== CELE_R08F11.4 – Methyltransferase domain-containing protein in Caenorhabditis elegans ==

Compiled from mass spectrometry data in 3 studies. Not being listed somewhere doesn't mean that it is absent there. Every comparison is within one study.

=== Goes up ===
• UV-B (60 mJ/cm2, 6 h) vs mock treatment, in whole L1 larvae of Caenorhabditis elegans (wild type N2): 20× (n=5)
• UV-B (60 mJ/cm2, 6 h) vs mock treatment, in whole L1 larvae of Caenorhabditis elegans lin-52(n771) mutants: 21× (n=5)
• cisplatin (300 ug/ml, 6 h) vs untreated, in 1-day-old adult Caenorhabditis elegans wild-type worms: 2.8× (n=4)

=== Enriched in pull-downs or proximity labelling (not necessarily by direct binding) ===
• DAF-16::TurboID pull-down vs control line pull-down, wild-type background, in streptavidin pull-downs of biotinylated proteins from whole Caenorhabditis elegans animals: quantified only in DAF-16 wild type (n=3)